**Proteome of induced sputum from a healthy human donor (rows 1–459 of 1838)**

Sputum was collected from a healthy adult after inhalation of 6% hypertonic saline, a standard way to induce airway secretions in people who do not produce sputum spontaneously. The sample was heat-inactivated in SDS buffer, digested with trypsin and LysC, and analysed by label-free LC-MS/MS. It served as the healthy reference for a comparison with cystic fibrosis sputum, whose mucins were also profiled for their O-glycans.

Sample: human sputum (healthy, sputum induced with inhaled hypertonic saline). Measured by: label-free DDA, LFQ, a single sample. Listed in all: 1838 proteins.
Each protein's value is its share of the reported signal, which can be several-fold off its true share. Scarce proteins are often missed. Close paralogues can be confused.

Immunoglobulin heavy constant alpha 1 (IGHA1): 3.3%; Neuroblast differentiation-associated protein AHNAK (AHNAK): 3%; Keratin, type II cytoskeletal 4 (KRT4): 2.7%; Alpha-amylase 1A (AMY1A/AMY1C/AMY1B): 2.3%; Basic salivary proline-rich protein 4 (PRB4): 2.1%; BPI fold-containing family B member 2 (BPIFB2): 2%; Mucin-5B (MUC5B): 1.7%; Basic salivary proline-rich protein 1 (PRB1): 1.7%; BPI fold-containing family A member 2 (BPIFA2): 1.7%; Salivary acidic proline-rich phosphoprotein 1/2 (PRH1): 1.6%; Prolactin-inducible protein (PIP): 1.6%; Albumin (ALB): 1.5%; Keratin, type II cytoskeletal 6B (KRT6B): 1.5%; Keratin, type I cytoskeletal 13 (KRT13): 1.5%; Annexin A1 (ANXA1): 1.5%; Pancreatic adenocarcinoma up-regulated factor (ZG16B): 1.5%; Carbonic anhydrase 6 (CA6): 1.4%; Lysozyme C (LYZ): 1.3%.
Cystatin-S (CST4): 1.1%; Protein S100-A8 (S100A8): 1.1%; Polymeric immunoglobulin receptor (PIGR): 1.1%; Keratin, type II cytoskeletal 5 (KRT5): 1.1%; BPI fold-containing family B member 1 (BPIFB1): 1.1%; Zinc-alpha-2-glycoprotein (AZGP1): 1%; Immunoglobulin kappa constant (IGKC): 1%; Antileukoproteinase (SLPI): 0.94%; Cystatin-B (CSTB): 0.84%; Immunoglobulin J chain (JCHAIN): 0.82%; Cystatin-SN (CST1): 0.81%; Cystatin-SA (CST2): 0.81%; Immunoglobulin lambda constant 2 (IGLC2/IGLC3/IGLC6): 0.8%; Basic salivary proline-rich protein 3 (PRB3): 0.79%; Cystatin-D (CST5): 0.78%; Uteroglobin (SCGB1A1): 0.78%; Statherin (STATH): 0.77%; Histone H2A type 2-C (H2AC20/H2AC18/H2AC14/…): 0.73%.
Scavenger receptor cysteine-rich domain-containing protein DMBT1 (DMBT1): 0.72%; Lipocalin-1 (LCN1): 0.69%; Protein LEG1 homolog (LEG1): 0.65%; Lactotransferrin (LTF): 0.64%; Keratin, type II cytoskeletal 78 (KRT78): 0.6%; Keratin, type II cytoskeletal 6A (KRT6A): 0.6%; Proline-rich protein 4 (PRR4): 0.59%; Keratin, type I cytoskeletal 16 (KRT16): 0.59%; Small proline-rich protein 3 (SPRR3): 0.57%; BPI fold-containing family A member 1 (BPIFA1): 0.56%; Cornulin (CRNN): 0.54%; Immunoglobulin heavy constant alpha 2 (IGHA2): 0.52%; Protein S100-A11 (S100A11): 0.48%; Annexin A2 (ANXA2/ANXA2P2): 0.47%; Protein S100-A9 (S100A9): 0.47%; Heat shock protein beta-1 (HSPB1): 0.47%; Actin, cytoplasmic 2 (ACTG1): 0.46%; Beta-2-microglobulin (B2M): 0.4%.
Thioredoxin (TXN): 0.38%; Cysteine-rich secretory protein 3 (CRISP3): 0.37%; Keratin, type I cytoskeletal 14 (KRT14): 0.36%; Junction plakoglobin (JUP): 0.35%; Lactoperoxidase (LPO): 0.34%; Peptidyl-prolyl cis-trans isomerase A (PPIA): 0.32%; Elongation factor 1-alpha 1 (EEF1A1/EEF1A1P5): 0.31%; Complement C3 (C3): 0.31%; Ubiquitin-ribosomal protein eS31 fusion protein (RPS27A/UBA52/UBB/…): 0.29%; Transcobalamin-1 (TCN1): 0.28%; Neutrophil gelatinase-associated lipocalin (LCN2): 0.28%; 14-3-3 protein epsilon (YWHAE): 0.27%; 14-3-3 protein sigma (SFN): 0.27%; Protein-glutamine gamma-glutamyltransferase E (TGM3): 0.27%; Actin, alpha cardiac muscle 1 (ACTC1/ACTG2/ACTA1/…): 0.27%; Cystatin-C (CST3): 0.26%; Exportin-T (XPOT): 0.26%; Histone H4 (H4C1): 0.25%.
Immunoglobulin heavy constant gamma 1 (IGHG1): 0.25%; Vimentin (VIM): 0.23%; Keratin, type II cytoskeletal 1 (KRT1): 0.23%; 14-3-3 protein zeta/delta (YWHAZ): 0.23%; Glutathione S-transferase P (GSTP1): 0.23%; Serotransferrin (TF): 0.22%; Clusterin (CLU): 0.22%; Kallikrein-1 (KLK1): 0.21%; Keratin, type I cuticular Ha6 (KRT36): 0.21%; Histone H3.2 (H3C15): 0.21%; Guanylate-binding protein 6 (GBP6): 0.2%; Protein S100-A6 (S100A6): 0.2%; Glyceraldehyde-3-phosphate dehydrogenase (GAPDH): 0.2%; Solute carrier family 25 member 3 (SLC25A3): 0.2%; Desmoplakin (DSP): 0.19%; Histone H2B type 1-L (H2BC13/H2BC14/H2BC15/…): 0.19%; Alpha-actinin-4 (ACTN4): 0.18%; Secretoglobin family 3A member 1 (SCGB3A1): 0.18%.
Cathepsin D (CTSD): 0.18%; Tubulin beta-4B chain (TUBB4B): 0.18%; Keratin, type II cuticular Hb4 (KRT84): 0.18%; Cell adhesion molecule CEACAM5 (CEACAM5): 0.17%; Alpha-1-antitrypsin (SERPINA1): 0.17%; Large ribosomal subunit protein uL4 (RPL4): 0.17%; 6-phosphogluconate dehydrogenase, decarboxylating (PGD): 0.17%; Profilin-1 (PFN1): 0.17%; Nucleobindin-2 (NUCB2): 0.17%; Small proline-rich protein 2D (SPRR2D/SPRR2B): 0.17%; Pyruvate kinase PKM (PKM): 0.16%; Immunoglobulin heavy constant mu (IGHM): 0.16%; Mucin-7 (MUC7): 0.16%; Keratin, type II cytoskeletal 2 oral (KRT76): 0.16%; Metalloproteinase inhibitor 1 (TIMP1): 0.16%; Basic salivary proline-rich protein 2 (PRB2): 0.16%; Alpha-2-macroglobulin-like protein 1 (A2ML1): 0.16%; Tubulin alpha-1B chain (TUBA1B): 0.16%.
Galectin-7 (LGALS7): 0.16%; Fatty acid-binding protein 5 (FABP5): 0.15%; Immunoglobulin heavy variable 3-74 (IGHV3-74/IGHV3-66/IGHV3-53): 0.15%; Galectin-3-binding protein (LGALS3BP): 0.15%; Immunoglobulin heavy constant gamma 2 (IGHG2): 0.15%; Leukocyte elastase inhibitor (SERPINB1): 0.14%; Neutrophil defensin 3 (DEFA3): 0.14%; Peroxiredoxin-1 (PRDX1): 0.14%; Alpha-crystallin B chain (CRYAB): 0.13%; Protein disulfide-isomerase (P4HB): 0.13%; Extracellular matrix protein 1 (ECM1): 0.13%; Heat shock protein HSP 90-alpha (HSP90AA1): 0.12%; Fructose-bisphosphate aldolase A (ALDOA): 0.12%; Cornifin-A (SPRR1A): 0.12%; Gelsolin (GSN): 0.12%; Cofilin-1 (CFL1): 0.12%; Periplakin (PPL): 0.11%; Phosphoglycerate kinase 1 (PGK1): 0.11%.
Keratin, type I cytoskeletal 17 (KRT17): 0.11%; Heat shock 70 kDa protein 1B (HSPA1B/HSPA1A): 0.11%; L-lactate dehydrogenase A chain (LDHA): 0.1%; Alpha-enolase (ENO1): 0.1%; Plakophilin-1 (PKP1): 0.1%; Protein S100-A14 (S100A14): 0.1%; Peptidyl-prolyl cis-trans isomerase B (PPIB): 0.1%; Exportin-2 (CSE1L): 0.1%; Prosaposin (PSAP): 0.098%; Heat shock cognate 71 kDa protein (HSPA8): 0.098%; Ammonium transporter Rh type C (RHCG): 0.097%; Kallikrein-10 (KLK10): 0.097%; Serpin B5 (SERPINB5): 0.096%; Hemoglobin subunit alpha (HBA1): 0.096%; Ceruloplasmin (CP): 0.096%; Plastin-2 (LCP1): 0.094%; Peroxiredoxin-6 (PRDX6): 0.094%; Kallikrein-11 (KLK11): 0.093%.
Peroxiredoxin-5, mitochondrial (PRDX5): 0.091%; Pigment epithelium-derived factor (SERPINF1): 0.09%; Dipeptidyl peptidase 1 (CTSC): 0.09%; Cornifin-B (SPRR1B): 0.089%; Immunoglobulin kappa variable 2-24 (IGKV2-24/IGKV2D-24): 0.088%; Gamma-glutamyl hydrolase (GGH): 0.087%; Phosphoglycerate mutase 1 (PGAM1/PGAM2): 0.087%; Protein S100-A16 (S100A16): 0.086%; Puromycin-sensitive aminopeptidase (NPEPPS): 0.086%; Triosephosphate isomerase (TPI1): 0.085%; Keratin, type I cytoskeletal 19 (KRT19): 0.082%; Elongation factor 2 (EEF2): 0.082%; Pulmonary surfactant-associated protein B (SFTPB): 0.081%; Large ribosomal subunit protein P1 (RPLP1): 0.08%; Immunoglobulin kappa variable 3D-11 (IGKV3D-11/IGKV3-11): 0.08%; Tropomyosin alpha-4 chain (TPM4): 0.08%; Envoplakin (EVPL): 0.079%; Small ribosomal subunit protein uS15 (RPS13): 0.079%.
Sulfhydryl oxidase 1 (QSOX1): 0.078%; Histone H1.2 (H1-2): 0.078%; Ezrin (EZR): 0.078%; Keratin, type I cytoskeletal 10 (KRT10): 0.078%; F-box only protein 50 (NCCRP1): 0.078%; Cystatin-A (CSTA): 0.077%; Phospholipid transfer protein (PLTP): 0.077%; Myosin-14 (MYH14): 0.077%; Protein FAM3D (FAM3D): 0.076%; Moesin (MSN): 0.075%; Core histone macro-H2A.1 (MACROH2A1): 0.075%; Ras-related protein Rab-1B (RAB1B): 0.073%; Immunoglobulin kappa variable 3-20 (IGKV3-20): 0.072%; Histone H3-7 (H3-7): 0.072%; CD59 glycoprotein (CD59): 0.071%; Calnexin (CANX): 0.071%; Complement factor B (CFB): 0.07%; Involucrin (IVL): 0.069%.
Fructose-1,6-bisphosphatase 1 (FBP1): 0.069%; Immunoglobulin heavy variable 4-34 (IGHV4-34/IGHV4-38-2/IGHV4-30-4/…): 0.067%; Hemopexin (HPX): 0.067%; Calpain small subunit 1 (CAPNS1): 0.067%; Prelamin-A/C (LMNA): 0.066%; Fatty acid-binding protein, adipocyte (FABP4): 0.066%; Rab GDP dissociation inhibitor beta (GDI2): 0.066%; Cathepsin B (CTSB): 0.065%; Keratin, type II cytoskeletal 6C (KRT6C): 0.065%; Adenylyl cyclase-associated protein 1 (CAP1): 0.065%; Protein S100-A10 (S100A10): 0.065%; Glucose-6-phosphate isomerase (GPI): 0.064%; Heat shock protein HSP 90-beta (HSP90AB1): 0.064%; Interleukin-1 receptor antagonist protein (IL1RN): 0.064%; IgGFc-binding protein (FCGBP): 0.063%; Keratin, type II cytoskeletal 3 (KRT3): 0.063%; Alpha-1-antichymotrypsin (SERPINA3): 0.063%; Matrix Gla protein (MGP): 0.063%.
NPC intracellular cholesterol transporter 2 (NPC2): 0.063%; Myosin-9 (MYH9): 0.062%; Rho GDP-dissociation inhibitor 2 (ARHGDIB): 0.062%; Protein Niban 2 (NIBAN2): 0.061%; Myosin light polypeptide 6 (MYL6): 0.061%; Pro-cathepsin H (CTSH): 0.06%; Leukotriene A-4 hydrolase (LTA4H): 0.06%; 14-3-3 protein beta/alpha (YWHAB): 0.06%; Protein S100-A2 (S100A2): 0.059%; WAP four-disulfide core domain protein 2 (WFDC2): 0.059%; Nucleoside diphosphate kinase B (NME2/NME2P1): 0.058%; Sciellin (SCEL): 0.058%; Serpin B3 (SERPINB3): 0.058%; Annexin A8-like protein 1 (ANXA8L1): 0.057%; Calpain-1 catalytic subunit (CAPN1): 0.056%; Tubulin alpha-4A chain (TUBA4A): 0.055%; Aldehyde dehydrogenase 1A1 (ALDH1A1): 0.055%; Transmembrane protease serine 11B (TMPRSS11B): 0.055%.
Aspartate--tRNA ligase, cytoplasmic (DARS1): 0.055%; Haptoglobin (HP/HPR): 0.055%; ATP synthase F(1) complex subunit beta, mitochondrial (ATP5F1B): 0.055%; Ras-related protein Rab-6A (RAB6A): 0.055%; Galectin-3 (LGALS3): 0.054%; Transaldolase (TALDO1): 0.054%; Ribonuclease inhibitor (RNH1): 0.054%; Alpha-1-acid glycoprotein 1 (ORM1): 0.054%; Syntaxin-binding protein 5 (STXBP5): 0.053%; Peroxiredoxin-2 (PRDX2): 0.053%; Actin-related protein 2/3 complex subunit 2 (ARPC2): 0.053%; Transketolase (TKT): 0.053%; Ras GTPase-activating-like protein IQGAP1 (IQGAP1): 0.053%; Histone H1.5 (H1-5): 0.053%; ATP synthase F(1) complex subunit alpha, mitochondrial (ATP5F1A): 0.051%; ERO1-like protein alpha (ERO1A): 0.051%; Actin-related protein 2/3 complex subunit 4 (ARPC4): 0.051%; Chloride intracellular channel protein 3 (CLIC3): 0.05%.
Golgi membrane protein 1 (GOLM1): 0.05%; Immunoglobulin lambda-like polypeptide 5 (IGLL5/IGLC1): 0.05%; Desmoglein-1 (DSG1): 0.05%; Actin-related protein 2 (ACTR2): 0.049%; Vitamin D-binding protein (GC): 0.049%; Calreticulin (CALR): 0.049%; Folate receptor alpha (FOLR1): 0.048%; Transitional endoplasmic reticulum ATPase (VCP): 0.048%; Tubulin beta chain (TUBB): 0.047%; Dynein light chain 1, cytoplasmic (DYNLL1): 0.047%; Small ribosomal subunit protein eS4, X isoform (RPS4X/RPS4Y1): 0.047%; Gamma-interferon-inducible lysosomal thiol reductase (IFI30): 0.047%; ADP-ribosylation factor 4 (ARF4): 0.047%; Immunoglobulin heavy variable 3-72 (IGHV3-72): 0.046%; Transgelin-2 (TAGLN2): 0.046%; Protein-glutamine gamma-glutamyltransferase K (TGM1): 0.046%; Protein S100-A4 (S100A4): 0.046%; Serpin B13 (SERPINB13): 0.046%.
Zinc finger protein 185 (ZNF185): 0.046%; Actin-related protein 3 (ACTR3): 0.046%; Myeloblastin (PRTN3): 0.046%; 4-galactosyl-N-acetylglucosaminide 3-alpha-L-fucosyltransferase FUT6 (FUT6): 0.046%; Cysteine-rich protein 1 (CRIP1): 0.046%; ADP/ATP translocase 3 (SLC25A6): 0.046%; Mesothelin (MSLN): 0.045%; Beta-2-glycoprotein 1 (APOH): 0.045%; Endoplasmic reticulum chaperone BiP (HSPA5): 0.045%; Aldehyde dehydrogenase, dimeric NADP-preferring (ALDH3A1): 0.044%; Annexin A5 (ANXA5): 0.044%; Protein disulfide-isomerase A3 (PDIA3): 0.044%; Immunoglobulin kappa variable 3-15 (IGKV3-15/IGKV3D-7/IGKV3-7): 0.043%; Chloride intracellular channel protein 1 (CLIC1): 0.043%; Filamin-A (FLNA): 0.043%; Coronin-1A (CORO1A): 0.043%; Malate dehydrogenase, cytoplasmic (MDH1): 0.042%; Protein NDRG1 (NDRG1): 0.041%.
Plasminogen activator inhibitor 2 (SERPINB2): 0.041%; Apolipoprotein A-I (APOA1): 0.041%; F-actin-capping protein subunit alpha-1 (CAPZA1): 0.041%; Rho GDP-dissociation inhibitor 1 (ARHGDIA): 0.041%; Tubulin alpha-1A chain (TUBA1A/TUBA3D/TUBA3C/…): 0.041%; Ras-related C3 botulinum toxin substrate 2 (RAC2): 0.04%; Dolichyl-diphosphooligosaccharide--protein glycosyltransferase subunit 2 (RPN2): 0.04%; 14-3-3 protein theta (YWHAQ): 0.04%; Complement C4-B (C4B): 0.04%; Acid ceramidase (ASAH1): 0.039%; Coactosin-like protein (COTL1): 0.039%; Glycolipid transfer protein (GLTP): 0.039%; Desmoglein-3 (DSG3): 0.039%; Eukaryotic translation initiation factor 5A-1 (EIF5A/EIF5AL1): 0.039%; Heat shock 70 kDa protein 4 (HSPA4): 0.039%; Macrophage-capping protein (CAPG): 0.039%; Ras-related protein Rab-10 (RAB10): 0.038%; Tubulin polymerization-promoting protein family member 3 (TPPP3): 0.038%.
Plastin-3 (PLS3): 0.038%; L-lactate dehydrogenase B chain (LDHB): 0.038%; Nicotinamide phosphoribosyltransferase (NAMPT): 0.038%; Progranulin (GRN): 0.037%; Cell adhesion molecule CEACAM1 (CEACAM1): 0.037%; Poly(rC)-binding protein 1 (PCBP1): 0.037%; Transthyretin (TTR): 0.037%; Small ribosomal subunit protein uS3 (RPS3): 0.037%; Cathepsin G (CTSG): 0.037%; Heterogeneous nuclear ribonucleoproteins A2/B1 (HNRNPA2B1): 0.037%; 26S proteasome non-ATPase regulatory subunit 12 (PSMD12): 0.037%; Elongation factor Tu, mitochondrial (TUFM): 0.037%; Large ribosomal subunit protein eL30 (RPL30): 0.036%; Pulmonary surfactant-associated protein A1 (SFTPA1/SFTPA2): 0.036%; Clathrin heavy chain 1 (CLTC): 0.036%; Tropomyosin alpha-3 chain (TPM3): 0.036%; Carboxypeptidase E (CPE): 0.036%; Ubiquitin-like modifier-activating enzyme ATG7 (ATG7): 0.036%.
Anterior gradient protein 2 homolog (AGR2): 0.036%; Immunoglobulin heavy variable 1-2 (IGHV1-2): 0.035%; WD repeat-containing protein 1 (WDR1): 0.035%; Immunoglobulin lambda variable 1-47 (IGLV1-47): 0.035%; Kallikrein-13 (KLK13): 0.035%; Large ribosomal subunit protein uL10 (RPLP0/RPLP0P6): 0.035%; Calmodulin-3 (CALM3/CALM2/CALM1): 0.034%; ADP-ribosylation factor 1 (ARF1/ARF3): 0.034%; Small ribosomal subunit protein eS12 (RPS12): 0.034%; Tripartite motif-containing protein 29 (TRIM29): 0.033%; Fibromodulin (FMOD): 0.033%; Keratin, type I cytoskeletal 15 (KRT15): 0.033%; Histone H1.0 (H1-0): 0.033%; Large ribosomal subunit protein uL3 (RPL3): 0.033%; Myosin regulatory light chain 12A (MYL12A/MYL12B/MYL9): 0.033%; Fatty acid synthase (FASN): 0.033%; Glutathione S-transferase A2 (GSTA2/GSTA1/GSTA3): 0.032%; Immunoglobulin lambda variable 3-9 (IGLV3-9): 0.032%.
Submaxillary gland androgen-regulated protein 3B (SMR3B): 0.032%; CD9 antigen (CD9): 0.032%; Guanine nucleotide-binding protein G(i) subunit alpha-3 (GNAI3/GNAI1): 0.032%; Myeloperoxidase (MPO): 0.032%; Immunoglobulin kappa variable 4-1 (IGKV4-1): 0.032%; Nucleobindin-1 (NUCB1): 0.032%; Immunoglobulin heavy variable 6-1 (IGHV6-1): 0.032%; Cytochrome c oxidase subunit 2 (MT-CO2): 0.032%; 14-3-3 protein gamma (YWHAG): 0.032%; DnaJ homolog subfamily B member 1 (DNAJB1): 0.031%; Small ribosomal subunit protein eS8 (RPS8): 0.031%; Interleukin-36 alpha (IL36A): 0.031%; Small ribosomal subunit protein uS9 (RPS16): 0.031%; Small ribosomal subunit protein RACK1 (RACK1): 0.031%; Ribonuclease pancreatic (RNASE1): 0.031%; Electrogenic aspartate/glutamate antiporter SLC25A13, mitochondrial (SLC25A13): 0.031%; Chondroadherin (CHAD): 0.031%; Ribonuclease 4 (RNASE4): 0.031%.
Small ribosomal subunit protein uS10 (RPS20): 0.031%; Ubiquitin-like modifier-activating enzyme 1 (UBA1): 0.031%; Eukaryotic initiation factor 4A-I (EIF4A1): 0.031%; Alpha-2-HS-glycoprotein (AHSG): 0.031%; Immunoglobulin heavy variable 3-7 (IGHV3-7/IGHV3-21/IGHV3-48/…): 0.03%; Hemoglobin subunit beta (HBB): 0.03%; Neutrophil elastase (ELANE): 0.03%; Small ribosomal subunit protein uS5 (RPS2): 0.03%; Aldo-keto reductase family 1 member A1 (AKR1A1): 0.03%; SPARC-like protein 1 (SPARCL1): 0.03%; Vitronectin (VTN): 0.03%; 60 kDa heat shock protein, mitochondrial (HSPD1): 0.03%; Small ribosomal subunit protein uS2 (RPSA): 0.03%; Actin-related protein 2/3 complex subunit 5 (ARPC5): 0.03%; Heterogeneous nuclear ribonucleoprotein K (HNRNPK): 0.03%; Immunoglobulin heavy constant gamma 3 (IGHG3): 0.029%; Protein disulfide-isomerase A6 (PDIA6): 0.029%; Peptidyl-glycine alpha-amidating monooxygenase (PAM): 0.029%.
Coronin-1C (CORO1C): 0.029%; E3 ubiquitin-protein ligase Itchy homolog (ITCH): 0.029%; Fibrinogen alpha chain (FGA): 0.029%; Tetraspanin-1 (TSPAN1): 0.029%; Small ribosomal subunit protein eS1 (RPS3A): 0.029%; Glutathione S-transferase omega-1 (GSTO1): 0.029%; CD63 antigen (CD63): 0.028%; Carbonyl reductase [NADPH] 1 (CBR1): 0.028%; Cell division control protein 42 homolog (CDC42): 0.028%; Superoxide dismutase [Cu-Zn] (SOD1): 0.028%; Large ribosomal subunit protein uL23 (RPL23A): 0.028%; High mobility group protein B1 (HMGB1/HMGB1P1): 0.028%; Plasma protease C1 inhibitor (SERPING1): 0.028%; Phospholipase A2, membrane associated (PLA2G2A): 0.028%; Large ribosomal subunit protein uL5 (RPL11): 0.028%; Keratin, type II cytoskeletal 80 (KRT80): 0.028%; Large ribosomal subunit protein uL15 (RPL27A): 0.028%; Immunoglobulin kappa variable 1-5 (IGKV1-5): 0.028%.
Kallikrein-12 (KLK12): 0.028%; Ras-related protein Rap-1b (RAP1B/RAP1BL): 0.027%; Cell adhesion molecule CEACAM6 (CEACAM6): 0.027%; Synaptic vesicle membrane protein VAT-1 homolog (VAT1): 0.027%; Major vault protein (MVP): 0.027%; Calpain-2 catalytic subunit (CAPN2): 0.027%; UTP--glucose-1-phosphate uridylyltransferase (UGP2): 0.027%; Heterogeneous nuclear ribonucleoprotein A3 (HNRNPA3): 0.027%; Small ribosomal subunit protein eS19 (RPS19): 0.027%; Endoplasmin (HSP90B1): 0.027%; Small ribosomal subunit protein uS4 (RPS9): 0.027%; Large ribosomal subunit protein eL8 (RPL7A): 0.027%; Fibrinogen gamma chain (FGG): 0.026%; Drebrin-like protein (DBNL): 0.026%; 1-phosphatidylinositol 4,5-bisphosphate phosphodiesterase gamma-1 (PLCG1): 0.026%; Epiplakin (EPPK1): 0.026%; Alpha-actinin-1 (ACTN1): 0.026%; Actin-related protein 2/3 complex subunit 3 (ARPC3): 0.026%.
Transforming protein RhoA (RHOA/RHOC): 0.026%; Myeloid cell nuclear differentiation antigen (MNDA): 0.026%; Destrin (DSTN): 0.026%; Small ribosomal subunit protein uS13 (RPS18): 0.026%; Heterogeneous nuclear ribonucleoprotein M (HNRNPM): 0.026%; SH3 domain-binding glutamic acid-rich-like protein 3 (SH3BGRL3): 0.026%; ATP-dependent 6-phosphofructokinase, liver type (PFKL): 0.026%; Suprabasin (SBSN): 0.025%; Small ribosomal subunit protein eS7 (RPS7): 0.025%; Keratin, type I cuticular Ha1 (KRT31): 0.025%; Elongation factor 1-beta (EEF1B2): 0.025%; Monocyte differentiation antigen CD14 (CD14): 0.025%; Non-selective voltage-gated ion channel VDAC2 (VDAC2): 0.025%; Leucine-rich alpha-2-glycoprotein (LRG1): 0.025%; Annexin A11 (ANXA11): 0.025%; Ras-related protein Rab-5C (RAB5C): 0.025%; Peptidyl-prolyl cis-trans isomerase FKBP1A (FKBP1A): 0.025%; Ras-related protein Rab-7a (RAB7A): 0.025%.
GTP-binding nuclear protein Ran (RAN): 0.025%; Large ribosomal subunit protein uL30 (RPL7): 0.024%; Protein S100-P (S100P): 0.024%; Cellular retinoic acid-binding protein 2 (CRABP2): 0.024%; Programmed cell death 6-interacting protein (PDCD6IP): 0.024%; Elongation factor 1-gamma (EEF1G): 0.024%; F-actin-capping protein subunit beta (CAPZB): 0.024%; Cadherin-1 (CDH1): 0.024%; Trichohyalin (TCHH): 0.024%; Large ribosomal subunit protein uL11 (RPL12): 0.024%; Large ribosomal subunit protein uL14 (RPL23): 0.024%; Cytosolic non-specific dipeptidase (CNDP2): 0.024%; Isocitrate dehydrogenase [NADP], mitochondrial (IDH2): 0.024%; Azurocidin (AZU1): 0.023%; Desmocollin-2 (DSC2): 0.023%; Perilipin-3 (PLIN3): 0.023%; Neutral alpha-glucosidase AB (GANAB): 0.023%; Choline transporter-like protein 4 (SLC44A4): 0.023%.
Malate dehydrogenase, mitochondrial (MDH2): 0.023%; Tumor necrosis factor ligand superfamily member 13 (TNFSF13): 0.023%; Dipeptidyl peptidase 2 (DPP7): 0.023%; Glycogenin-1 (GYG1): 0.023%; Secreted frizzled-related protein 1 (SFRP1): 0.023%; Phosphatidylethanolamine-binding protein 1 (PEBP1): 0.023%; Serine/threonine-protein phosphatase 2A 65 kDa regulatory subunit A alpha isoform (PPP2R1A): 0.023%; Lysosome-associated membrane glycoprotein 2 (LAMP2): 0.023%; Large ribosomal subunit protein eL6 (RPL6): 0.023%; Prostasin (PRSS8): 0.023%; Importin subunit beta-1 (KPNB1): 0.023%; Trifunctional enzyme subunit alpha, mitochondrial (HADHA): 0.023%; Annexin A3 (ANXA3): 0.022%; Immunoglobulin heavy variable 3-43D (IGHV3-43D/IGHV3-9): 0.022%; Calcyphosin (CAPS): 0.022%; Protein mab-21-like 4 (MAB21L4): 0.022%; Small ribosomal subunit protein eS6 (RPS6): 0.022%; Immunoglobulin kappa variable 2D-29 (IGKV2D-29/IGKV2-29/IGKV2D-26): 0.022%.
Large ribosomal subunit protein uL2 (RPL8): 0.022%; Chitinase-3-like protein 2 (CHI3L2): 0.022%; Charged multivesicular body protein 1b (CHMP1B): 0.022%; Guanine nucleotide-binding protein G(I)/G(S)/G(T) subunit beta-2 (GNB2): 0.022%; Large ribosomal subunit protein eL14 (RPL14): 0.022%; Complement factor H (CFH): 0.022%; Heterogeneous nuclear ribonucleoprotein A1 (HNRNPA1/HNRNPA1L2): 0.021%; Small ribosomal subunit protein uS7 (RPS5): 0.021%; Keratin, type II cytoskeletal 2 epidermal (KRT2): 0.021%.

Salivary proteins rank high, including amylase, basic and acidic proline-rich proteins, statherin and several cystatins, along with the oral squamous keratins KRT4 and KRT13, because expectorated sputum passes through the mouth and mixes with saliva and shed oral epithelial cells. Airway secretory products are also prominent, among them the gel-forming mucin MUC5B, uteroglobin (SCGB1A1), BPIFA1 and BPIFB1. Secretory IgA components (IGHA1, JCHAIN and the polymeric immunoglobulin receptor) reflect mucosal antibody transport. The replicates are repeat injections of a single donor's sample, so they show no variation between people.